SCG5 Neuroendocrine protein 7B2 in Macaca mulatta

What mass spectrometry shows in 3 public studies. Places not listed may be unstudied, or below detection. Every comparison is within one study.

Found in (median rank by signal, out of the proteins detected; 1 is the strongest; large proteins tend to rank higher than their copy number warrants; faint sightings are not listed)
cerebrospinal fluid; #350 of 750 (1 study)
hypothalamus; #2700 of 6100 (1 study)
supramarginal gyrus; #3100 of 6200 (1 study)
hippocampus; #3100 of 5800 (1 study)
superior temporal gyrus; #3100 of 6000 (1 study)
adrenal gland; #3600 of 7100 (1 study)
frontal pole; #4200 of 6000 (1 study)

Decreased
rejection ongoing vs surviving non-rejected graft — aqueous humor of rhesus macaques with porcine corneal xenografts — 3.3x (n=5)
elderly (23-27 years) vs juvenile (3 years) — supramarginal gyrus of the brain of female rhesus macaques — 1.5x (n=4)